# MTDH (Metadherin), Sus scrofa

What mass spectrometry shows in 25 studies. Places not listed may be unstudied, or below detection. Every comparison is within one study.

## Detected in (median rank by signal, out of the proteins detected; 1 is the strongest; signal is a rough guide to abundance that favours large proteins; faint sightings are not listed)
- skeletal muscle [#270 of 780 (1 study)]
- anterior pituitary cells [#800 of 6400 (1 study)]
- pancreatic ductal organoids [#1100 of 8300 (1 study)]
- endometrium [#880 of 5100 (1 study)]
- liver [#880 of 3700 (2 studies, 830 to 940)]
- IPEC-J2 cells (Sus scrofa with Salmonella enterica) [#740 of 2100 (1 study)]
- left ventricle [#1200 of 5000 (1 study)]
- lung [#1100 of 4600 (1 study)]
- right ventricle [#1200 of 5000 (1 study)]
- left atrium [#1300 of 5200 (1 study)]
- IPEC-J2 cells [#790 of 2000 (1 study)]
- right atrium [#1300 of 5200 (1 study)]
- caudate nucleus [#1300 of 5100 (1 study)]
- pituitary gland [#1500 of 6400 (1 study)]
- pancreas [#1500 of 6500 (2 studies, 750 to 2200)]
- fermented sausage (Sus scrofa with Lactococcus lactis) [#860 of 1900 (1 study)]
- granulosa cells [#1300 of 3700 (2 studies, 830 to 1800)]
- airway leukocytes [#1200 of 2400 (1 study)]
- cerebral cortex [#1600 of 4600 (1 study)]
- jejunum [#1500 of 3500 (1 study)]
- lung [#2100 of 6100 (1 study)]
- kidney [#1600 of 3300 (1 study)]
- breast [#1300 of 2200 (1 study)]
- peripheral blood mononuclear cells [#1500 of 2800 (1 study)]
- lung lower lobe [#1900 of 3200 (1 study)]
- skeletal muscle [#1900 of 3000 (1 study)]
- lung upper lobe [#1900 of 2900 (1 study)]
- heart left ventricle [#2200 of 3500 (1 study)]
- duodenum [#2300 of 3500 (1 study)]